== Homo sapiens RFESD Rieske domain-containing protein ==

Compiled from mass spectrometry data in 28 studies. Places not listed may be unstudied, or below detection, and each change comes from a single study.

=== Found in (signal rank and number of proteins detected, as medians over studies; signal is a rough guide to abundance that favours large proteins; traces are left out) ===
* red blood cells: no. 320 of 840 (3 studies, 310 to 400)
* reticulocytes: no. 580 of 1200 (1 study)
* blood: no. 1100 of 2100 (2 studies, 440 to 1700)
* imBMEP-A cells: no. 1500 of 3500 (1 study)
* bone marrow reticulocytes: no. 1100 of 1700 (1 study)
* H460 cells: no. 2300 of 6500 (1 study)
* K562 cells: no. 3100 of 6900 (16 studies, middle half 2700 to 3800)
* hematopoietic stem cells: no. 2400 of 3500 (1 study)
* 2-cell embryo: no. 3500 of 6100 (1 study)
* NALM-6 cells: no. 5600 of 8100 (1 study)

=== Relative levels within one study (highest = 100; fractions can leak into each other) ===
* BT-549 cells 100, SUM185PE cells 85, MDA-MB-231 cells 78, HCC2157 cells 62, down to MDA-MB-453 cells 28
* BE-13 cells 100, PEER cells 64, A3 cells 60, KARPAS-45 cells 57, down to MHH-CALL-3 cells 12
* K562 cells 100, Jurkat cells 15
* red blood cells 100, reticulocytes 54, bone marrow reticulocytes 26

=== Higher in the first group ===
* day 7 vs day 0 of differentiation, in human imBMEP-A immortalized bone marrow erythroid progenitor cells: 3.1× (n=8)
* erythrocytes vs circulating reticulocytes, in human erythrocytes isolated from peripheral blood vs human circulating reticulocytes isolated from peripheral blood: 1.9× (n=4)
* reconditioning with whole blood vs decellularized, in tissue-engineered human veins: 3× (n=15)

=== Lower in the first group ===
* bone marrow (immature) reticulocytes vs circulating reticulocytes, in human bone marrow reticulocytes vs human circulating reticulocytes isolated from peripheral blood: 2.1× (n=4)

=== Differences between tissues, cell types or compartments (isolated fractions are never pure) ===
* nucleus vs cytosol, resting cells, in Homo sapiens CD4+ T cells: 4.3× lower (n=3)
* membrane/organelle fraction vs cytosol, resting cells, in Homo sapiens CD4+ T cells: 2.2× lower (n=3)